# gmpr2, GMP reductase in Danio rerio

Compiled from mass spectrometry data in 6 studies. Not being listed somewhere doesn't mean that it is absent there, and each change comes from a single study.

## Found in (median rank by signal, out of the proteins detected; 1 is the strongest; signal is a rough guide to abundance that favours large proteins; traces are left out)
* liver | #510 of 5200 (1 study)
* sperm | #800 of 4700 (1 study)
* PAC2 cells | #1700 of 6400 (1 study)
* eye | #1300 of 2700 (1 study)
* larval trunk | #2100 of 5700 (1 study)
* atrium | #2200 of 5300 (1 study)
* ventricle | #2500 of 5000 (1 study)